== Chlorocebus sabaeus ITGB2, Integrin beta ==

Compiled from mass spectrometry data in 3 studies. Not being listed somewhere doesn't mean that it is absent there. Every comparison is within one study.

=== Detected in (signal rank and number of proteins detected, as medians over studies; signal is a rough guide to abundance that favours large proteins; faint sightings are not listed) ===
Vero E6 cells (Chlorocebus sabaeus with Severe acute respiratory syndrome coronavirus 2) [#1500 of 4400 (3 studies, 940 to 3600)]
Vero E6 cells [#2000 of 5100 (2 studies, 1900 to 2100)]

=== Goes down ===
Vero E6 African green monkey kidney cells | SARS-CoV-2 infection (24 h) vs mock | 1.9x (n=3)